**ACADVL – Acyl-CoA dehydrogenase very long chain, Oryctolagus cuniculus [G1TLK9]**

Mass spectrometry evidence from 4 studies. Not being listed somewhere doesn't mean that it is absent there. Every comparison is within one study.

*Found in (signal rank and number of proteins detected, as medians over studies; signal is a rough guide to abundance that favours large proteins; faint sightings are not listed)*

heart left ventricle [no. 59 of 4300 (1 study)]
liver [no. 180 of 800 (3 studies, 180 to 220)]
liver (Oryctolagus cuniculus with Rabbit haemorrhagic disease virus) [no. 230 of 1200 (1 study)]